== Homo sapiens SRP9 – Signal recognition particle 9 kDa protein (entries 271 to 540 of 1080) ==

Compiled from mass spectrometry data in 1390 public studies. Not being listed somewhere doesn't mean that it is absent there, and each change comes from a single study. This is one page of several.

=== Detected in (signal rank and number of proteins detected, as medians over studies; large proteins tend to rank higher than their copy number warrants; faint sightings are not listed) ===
- BEAS-2B cells	no. 730 of 5100 (2 studies, 310 to 1200)
- 293T cells (Homo sapiens with Severe acute respiratory syndrome coronavirus 2)	no. 890 of 7600 (1 study)
- umbilical vein endothelial cells	no. 660 of 4100 (6 studies, 340 to 2100)
- pelvis	no. 760 of 5400 (1 study)
- imBMEP-A cells	no. 610 of 3500 (1 study)
- THP-1 macrophages	no. 650 of 4000 (10 studies, middle half 390 to 1300)
- Kasumi-1 cells	no. 690 of 4500 (3 studies, 400 to 1300)
- TT cells	no. 930 of 8100 (1 study)
- tumor interstitial fluid	no. 490 of 2200 (1 study)
- SUM159PT cells	no. 770 of 5600 (6 studies, 250 to 1700)
- COR-L24 cells	no. 960 of 8500 (1 study)
- prostate	no. 520 of 2500 (3 studies, 510 to 680)
- bone marrow mesenchymal progenitor cells	no. 610 of 3500 (1 study)
- aortic endothelial cells	no. 810 of 6100 (2 studies, 650 to 980)
- MOLM-13 cells	no. 910 of 7600 (2 studies, 710 to 1100)
- UT-7 cells	no. 800 of 5900 (1 study)
- low-density neutrophils	no. 600 of 3200 (1 study)
- HGEK-16 gingival keratinocytes	no. 580 of 3100 (1 study)
- circulating osteoprogenitor cells	no. 560 of 2900 (1 study)
- SET-2 cells	no. 810 of 5900 (1 study)
- SiHa cells (Homo sapiens with Human papillomavirus type 16)	no. 660 of 3900 (1 study)
- MM6 cells	no. 810 of 5900 (1 study)
- lung adenocarcinoma cells	no. 790 of 5600 (3 studies, 560 to 920)
- HUVEC-CS cells	no. 810 of 5900 (1 study)
- CuFi-5 cells	no. 640 of 3700 (1 study)
- metastatic tumor	no. 480 of 2100 (1 study)
- DKFZ-BT40 cells	no. 800 of 5600 (1 study)
- JeKo-1 cells	no. 790 of 5500 (1 study)
- U251 cells	no. 780 of 5400 (3 studies, 610 to 950)
- SK-N-BE(2) cells (Homo sapiens with Human alphaherpesvirus 3)	no. 800 of 5600 (1 study)
- SeAx cells	no. 630 of 3500 (1 study)
- 293T cells	no. 790 of 5400 (2 studies, 670 to 900)
- HCT-15 cells	no. 820 of 5900 (2 studies, 240 to 1400)
- MEL202 R625G-DEG cells	no. 960 of 7900 (1 study)
- ML-2 cells	no. 820 of 5800 (1 study)
- NCI-H23 cells	no. 800 of 5400 (2 studies, 770 to 820)
- MOLT-16 cells	no. 630 of 3400 (1 study)
- renal proximal tubular epithelial cells	no. 940 of 7500 (1 study)
- peripheral blood AML blasts	no. 810 of 5500 (1 study)
- renal proximal tubular epithelial cells (Homo sapiens with BK polyomavirus)	no. 950 of 7500 (1 study)
- colorectal tumor	no. 700 of 4000 (5 studies, 580 to 1400)
- HK-2 cells (Homo sapiens with Severe acute respiratory syndrome coronavirus 2)	no. 720 of 4300 (1 study)
- peripheral blood leukemia cells	no. 830 of 5600 (3 studies, 830 to 970)
- MCF10A cells	no. 740 of 4500 (10 studies, middle half 620 to 1300)
- nasal mucosa	no. 700 of 4000 (1 study)
- OCI-AML3 cells	no. 740 of 4300 (3 studies, 440 to 1100)
- hematopoietic stem cells	no. 660 of 3500 (1 study)
- monocyte-derived macrophages	no. 790 of 5000 (8 studies, middle half 660 to 1100)
- U1 cells (Homo sapiens with Human immunodeficiency virus 1)	no. 900 of 6400 (1 study)
- hCMEC/D3 cells	no. 830 of 5500 (2 studies, 190 to 1500)
- OE33 cells	no. 760 of 4600 (2 studies, 750 to 770)
- LM3 cells	no. 820 of 5300 (1 study)
- CaOV3 cells	no. 800 of 5000 (1 study)
- MCF7 cells	no. 760 of 4600 (33 studies, middle half 500 to 1200)
- pancreatic tumor	no. 980 of 7600 (3 studies, 300 to 1400)
- vertebra bone marrow	no. 830 of 5400 (1 study)
- PL45 cells	no. 560 of 2500 (1 study)
- pancreatic neuroendocrine neoplasm	no. 950 of 7000 (1 study)
- U937 cells	no. 830 of 5400 (6 studies, 160 to 1600)
- Huh-7 Lunet cells	no. 590 of 2700 (1 study)
- monocytes	no. 670 of 3400 (2 studies, 600 to 750)
- pelvis bone marrow	no. 850 of 5500 (1 study)
- urothelial cells	no. 1000 of 7500 (1 study)
- SCC-25 cells	no. 660 of 3300 (1 study)
- exocrine pancreas	no. 880 of 5800 (2 studies, 620 to 1200)
- SaOS-2 cells	no. 850 of 5400 (2 studies, 500 to 1200)
- AsPC-1 cells	no. 740 of 4000 (3 studies, 600 to 860)
- HPNE cells	no. 820 of 4900 (1 study)
- neuroblastoma cells	no. 720 of 3800 (1 study)
- AC16 cells	no. 950 of 6500 (2 studies, 880 to 1000)
- neuroepithelial stem cells	no. 670 of 3200 (1 study)
- astrocytes	no. 740 of 4000 (3 studies, 630 to 1300)
- pancreatic ductal adenocarcinoma xenograft (Homo sapiens with Mus musculus)	no. 620 of 2800 (1 study)
- 22Rv1 cells	no. 840 of 5100 (9 studies, middle half 440 to 1500)
- cortical neurons	no. 550 of 2200 (1 study)
- Huh7 cells (Homo sapiens with Severe acute respiratory syndrome coronavirus 2)	no. 920 of 5900 (2 studies, 750 to 1100)
- cortical plate	no. 610 of 2600 (1 study)
- high-grade glioma	no. 710 of 3500 (2 studies, 560 to 860)
- stratum corneum	no. 720 of 3500 (1 study)
- QH cells	no. 720 of 3500 (1 study)
- urothelial cells (Homo sapiens with BK polyomavirus)	no. 1100 of 7500 (1 study)
- K029A cells	no. 990 of 6600 (1 study)
- LS180 cells	no. 1300 of 11000 (1 study)
- bile duct	no. 830 of 4600 (1 study)
- HBEC3-KT cells	no. 830 of 4600 (1 study)
- iPSC-derived astrocytes	no. 1000 of 6800 (4 studies, 640 to 3400)
- UM-UC-3 cells	no. 880 of 5200 (1 study)
- meibomian gland carcinoma cells	no. 760 of 3800 (1 study)
- skeletal muscle organoids	no. 370 of 920 (1 study)
- prostate cancer organoids	no. 1000 of 7100 (1 study)
- nasal epithelium ALI culture (Homo sapiens with Severe acute respiratory syndrome coronavirus 2)	no. 810 of 4300 (1 study)
- skin tumor	no. 1000 of 6500 (1 study)
- melanoma tumor	no. 650 of 2700 (1 study)
- skin organoid epidermis	no. 1000 of 7100 (1 study)
- RPE1 cells	no. 770 of 3800 (4 studies, 570 to 1300)
- pancreatic duct-like organoids	no. 900 of 5200 (2 studies, 430 to 1400)
- cancer-associated fibroblasts	no. 1000 of 6700 (2 studies, 420 to 1600)
- coronary artery endothelial cells	no. 780 of 3900 (4 studies, 440 to 1600)
- differentiated neural progenitor cells	no. 960 of 5900 (1 study)
- melanoma	no. 1100 of 7300 (3 studies, 920 to 2700)
- N/TERT keratinocytes	no. 870 of 4700 (1 study)
- ventricular zone	no. 650 of 2600 (1 study)
- HFFF2 cells	no. 1000 of 6700 (1 study)
- KYSE-270 cells	no. 1200 of 8300 (1 study)
- iPSC-derived cardiomyocytes	no. 990 of 6000 (7 studies, 330 to 1500)
- bronchial epithelial cells	no. 780 of 3700 (3 studies, 730 to 1400)
- MDA-MB-231 cells	no. 830 of 4100 (34 studies, middle half 600 to 1400)
- SW1463 cells	no. 1200 of 8600 (1 study)
- MDA-MB-436 cells	no. 520 of 1600 (1 study)
- CD4+ CAR-T cells	no. 920 of 5100 (1 study)
- CD34+ bone marrow cells	no. 820 of 4100 (1 study)
- thyroid	no. 580 of 2000 (2 studies, 530 to 640)
- lymph node	no. 580 of 2000 (1 study)
- HEK293T cells (Homo sapiens with Severe acute respiratory syndrome coronavirus 2)	no. 940 of 5200 (1 study)
- cancer cell lines	no. 1100 of 6900 (2 studies, 1000 to 1100)
- lung tumor	no. 910 of 4700 (5 studies, 650 to 3300)
- A549 cells	no. 1000 of 6200 (29 studies, middle half 740 to 1300)
- HUVEC	no. 1100 of 6300 (6 studies, 540 to 1700)
- epithelial cells	no. 720 of 2900 (1 study)
- cultured adipocytes	no. 1000 of 6000 (1 study)
- induced regulatory T cells	no. 800 of 3500 (1 study)
- OMM2.5 cells	no. 780 of 3400 (1 study)
- ECRF24 cells	no. 780 of 3300 (1 study)
- VCaP cells	no. 1100 of 6300 (2 studies, 940 to 1200)
- DKFZ-BT66 cells	no. 1000 of 5700 (1 study)
- MelJuSo cells	no. 970 of 5000 (2 studies, 780 to 1200)
- pluripotent stem cell-derived neurons	no. 870 of 4100 (1 study)
- BT-474 cells	no. 1000 of 5800 (4 studies, 510 to 1400)
- D283 Med cells	no. 1300 of 9600 (1 study)
- adrenal gland	no. 1100 of 6300 (3 studies, 730 to 2100)
- neutrophils	no. 740 of 2900 (5 studies, 210 to 1400)
- astrocytes (Homo sapiens with Severe acute respiratory syndrome coronavirus 2)	no. 1000 of 5600 (1 study)
- Capan-2 cells	no. 840 of 3600 (2 studies, 820 to 860)
- SU.86.86 cells	no. 1300 of 7900 (1 study)
- fibroblasts (Homo sapiens with Murine respirovirus)	no. 1200 of 7300 (1 study)
- HCT116 cells	no. 1000 of 5300 (33 studies, middle half 650 to 1300)
- pericytes	no. 1100 of 6500 (1 study)
- middle temporal gyrus	no. 810 of 3200 (1 study)
- SNU-423 cells	no. 1200 of 6600 (1 study)
- microglia	no. 1200 of 7200 (1 study)
- lung	no. 790 of 3100 (9 studies, middle half 620 to 1000)
- astrocytes (Homo sapiens with Human immunodeficiency virus 1 with Severe acute respiratory syndrome coronavirus 2)	no. 1100 of 5600 (1 study)
- A1847 cells	no. 950 of 4400 (1 study)
- MO3.13 cells	no. 640 of 2000 (3 studies, 620 to 710)
- sensorimotor cortex	no. 810 of 3200 (1 study)
- tumor-associated macrophages	no. 980 of 4700 (2 studies, 360 to 1600)
- dermal lymphatic endothelial cells	no. 980 of 4600 (1 study)
- RPTEC/TERT1 cells	no. 830 of 3300 (2 studies, 710 to 950)
- NCI-H1650 cells	no. 840 of 3300 (1 study)
- CHLA-266 cells	no. 760 of 2700 (1 study)
- craniopharyngioma	no. 870 of 3600 (1 study)
- HPAF-II cells	no. 760 of 2700 (3 studies, 490 to 1100)
- SW620 cells	no. 1000 of 5000 (6 studies, 250 to 1700)
- Caki-2 cells	no. 670 of 2100 (2 studies, 480 to 850)
- mature monocyte-derived dendritic cells	no. 900 of 3800 (1 study)
- HPAC cells	no. 660 of 2000 (1 study)
- small airway	no. 750 of 2600 (1 study)
- HaCaT cells	no. 700 of 2300 (10 studies, middle half 460 to 890)
- rectal cancer	no. 930 of 4000 (1 study)
- osteosarcoma cells	no. 1200 of 7100 (1 study)
- breast	no. 920 of 3900 (4 studies, 680 to 1100)
- bone marrow	no. 920 of 3800 (2 studies, 700 to 1100)
- activated CD4+ T cells	no. 870 of 3400 (1 study)
- H1688 cells	no. 690 of 2200 (1 study)
- SK-MEL-28 cells	no. 1200 of 7000 (2 studies, 920 to 1600)
- AML blasts	no. 1100 of 5800 (2 studies, 960 to 1300)
- choroid plexus organoids	no. 1200 of 6300 (1 study)
- triple-negative breast cancer cells	no. 710 of 2300 (1 study)
- THP-1 macrophages (Homo sapiens with Vaccinia virus)	no. 1300 of 7200 (1 study)
- glioma stem cells	no. 1400 of 8500 (2 studies, 1100 to 1700)
- MCF7 and T47D cells	no. 1300 of 7400 (1 study)
- brain microvascular endothelial cells	no. 1000 of 4900 (5 studies, 270 to 1200)
- alveolar type 2 epithelial cells	no. 770 of 2600 (1 study)
- Ishikawa cells	no. 1100 of 5400 (2 studies, 990 to 1200)
- HepaRG cells	no. 710 of 2200 (3 studies, 570 to 910)
- OKF6/TERT1 cells	no. 980 of 4100 (1 study)
- mesenchymal stem cells	no. 1100 of 4800 (4 studies, 740 to 1500)
- air-liquid interface bronchial epithelial cultures (Homo sapiens with Rhinovirus C)	no. 670 of 1900 (1 study)
- HLE-B3 cells	no. 1000 of 4600 (1 study)
- glioblastoma	no. 920 of 3600 (7 studies, 310 to 1800)
- cardiac microtissue	no. 890 of 3300 (1 study)
- A549 cells (Homo sapiens with Influenza A virus)	no. 1300 of 7100 (4 studies, 650 to 2200)
- dermis	no. 440 of 810 (1 study)
- H4 cells	no. 1100 of 5100 (1 study)
- WM-266-4 cells	no. 770 of 2500 (1 study)
- RCC4 cells	no. 1200 of 6300 (1 study)
- iPSC-derived neural cells	no. 1400 of 8300 (1 study)
- dermal microvascular endothelial cells	no. 1300 of 6700 (2 studies, 850 to 1700)
- primary hepatocytes	no. 1100 of 4900 (3 studies, 1000 to 1100)
- occipital cortex	no. 960 of 3800 (1 study)
- gingival fibroblasts (Homo sapiens with Human alphaherpesvirus 1)	no. 1100 of 5200 (1 study)
- iPSC-derived endothelial cells	no. 1300 of 6700 (1 study)
- Expi293F cells	no. 920 of 3400 (1 study)
- MNT-1 cells	no. 1200 of 5800 (2 studies, 540 to 1900)
- BT-20 cells	no. 1200 of 6000 (2 studies, 540 to 1900)
- A549 cells (Homo sapiens with Severe acute respiratory syndrome coronavirus 2)	no. 1000 of 4100 (4 studies, 580 to 1600)
- jejunal mucosa	no. 1300 of 6400 (1 study)
- synovial membrane	no. 1300 of 7000 (1 study)
- dorsolateral prefrontal cortex	no. 850 of 2800 (1 study)
- granulosa cells	no. 1000 of 4000 (4 studies, 510 to 1600)
- HaCaT cells (Homo sapiens with Human alphaherpesvirus 1)	no. 1200 of 5800 (1 study)
- monocyte-derived mature dendritic cells	no. 1000 of 3900 (1 study)
- HFFF2 cells (Homo sapiens with Human betaherpesvirus 5)	no. 1300 of 6800 (1 study)
- A549 cells (Homo sapiens with Simian adenovirus Y25 with Severe acute respiratory syndrome coronavirus 2)	no. 1300 of 6400 (1 study)
- anterior lens capsule	no. 1200 of 5500 (1 study)
- synovial fibroblasts	no. 1000 of 4100 (2 studies, 330 to 1700)
- ChiPS4 cells	no. 1000 of 3900 (1 study)
- seminal vesicle	no. 690 of 1800 (1 study)
- RKO cells	no. 1200 of 5600 (8 studies, middle half 810 to 1300)
- keratinocytes	no. 1000 of 4100 (6 studies, 740 to 2100)
- Caki-1 cells	no. 760 of 2200 (3 studies, 720 to 910)
- olfactory neuroepithelial cells	no. 880 of 2900 (1 study)
- HT-1080 cells	no. 1200 of 5000 (5 studies, 510 to 2800)
- cultured cancer cells	no. 1500 of 8300 (1 study)
- U2OS cells	no. 1200 of 5000 (19 studies, middle half 730 to 1800)
- skin-derived mast cells	no. 1100 of 4100 (1 study)
- anus	no. 830 of 2600 (1 study)
- 1411H cells	no. 750 of 2100 (1 study)
- monocyte-derived mature dendritic cells (Homo sapiens with Human alphaherpesvirus 2)	no. 1000 of 3900 (1 study)
- luminal progenitor cells	no. 1300 of 5800 (1 study)
- HFFF-TERT fibroblasts (Homo sapiens with Human betaherpesvirus 5)	no. 1400 of 7000 (2 studies, 1100 to 1700)
- C-33 A cells	no. 620 of 1400 (1 study)
- ARPE-19 cells	no. 1400 of 6600 (2 studies, 390 to 2300)
- SK-HEP-1 cells	no. 1000 of 3600 (1 study)
- dermal fibroblasts	no. 1200 of 5300 (10 studies, middle half 760 to 1600)
- A549-hACE2 cells	no. 1400 of 6700 (1 study)
- UMRC-2 cells	no. 820 of 2400 (1 study)
- PNT1A cells	no. 1200 of 5300 (1 study)
- mature monocyte-derived dendritic cells (Homo sapiens with human herpesvirus 2)	no. 1000 of 3800 (1 study)
- RS4;11 cells	no. 1300 of 5800 (1 study)
- iPSC-derived retinal pigment epithelium	no. 1500 of 7600 (1 study)
- 2102Ep cells	no. 960 of 3200 (1 study)
- mature monocyte-derived dendritic cells (Homo sapiens with human herpesvirus 1)	no. 1000 of 3800 (1 study)
- CFPAC-1 cells	no. 790 of 2200 (2 studies, 620 to 960)
- enteroids	no. 1300 of 6300 (1 study)
- CD8+ CAR-T cells	no. 1400 of 6400 (1 study)
- TEX cells	no. 1400 of 6800 (1 study)
- hTERT RPE-1 cells	no. 1400 of 7100 (3 studies, 570 to 2500)
- aortic valve	no. 1000 of 3800 (1 study)
- 2-cell embryo	no. 1300 of 6100 (1 study)
- RMG-1 cells	no. 860 of 2500 (1 study)
- distal colon	no. 680 of 1600 (1 study)
- BT12 cells	no. 830 of 2400 (1 study)
- neural retina	no. 490 of 810 (1 study)
- HFF-1 cells	no. 1200 of 4700 (4 studies, 730 to 1800)
- blood neutrophils	no. 1000 of 3500 (10 studies, middle half 860 to 1200)
- endothelial cells	no. 890 of 2700 (2 studies, 200 to 1600)
- epidermis of skin equivalent	no. 1000 of 3700 (1 study)
- N/TERT-1 keratinocytes	no. 1400 of 6900 (1 study)
- HFFF-TERT fibroblasts (Homo sapiens with human cytomegalovirus)	no. 1300 of 5800 (1 study)
- iPSC-derived microglia	no. 1200 of 4800 (4 studies, 620 to 1300)
- NALM-6 cells	no. 1600 of 8100 (1 study)
- 786-O cells	no. 760 of 1900 (2 studies, 640 to 880)
- A549-hACE2 cells (Homo sapiens with Severe acute respiratory syndrome coronavirus 2)	no. 1400 of 6700 (1 study)
- esophagus	no. 1000 of 3400 (5 studies, 730 to 1600)
- monocyte-derived mature dendritic cells (Homo sapiens with Human alphaherpesvirus 1)	no. 1100 of 3900 (1 study)
- fibroblasts (Homo sapiens with human cytomegalovirus)	no. 1400 of 6600 (1 study)
- kidney	no. 970 of 3100 (8 studies, middle half 600 to 1200)
- gingival crevicular fluid	no. 520 of 880 (1 study)
- fibroblasts (Homo sapiens with Human betaherpesvirus 5)	no. 1500 of 6900 (1 study)
- oral squamous cell carcinoma tissue	no. 730 of 1700 (1 study)
- LN-229 cells	no. 950 of 2900 (1 study)
- menstrual blood-derived mesenchymal stem cells	no. 640 of 1300 (1 study)
- proximal colon	no. 700 of 1600 (1 study)
- skull bone marrow	no. 1200 of 4300 (1 study)
- trophoblast stem cells	no. 1300 of 5200 (2 studies, 500 to 2100)
- ACHN cells	no. 1000 of 3400 (1 study)
- cortical organoids	no. 1200 of 4800 (5 studies, 400 to 2100)
- bladder cancer cell lines	no. 1300 of 4900 (1 study)
- HFFF-TERT fibroblasts	no. 1500 of 6900 (2 studies, 1200 to 1800)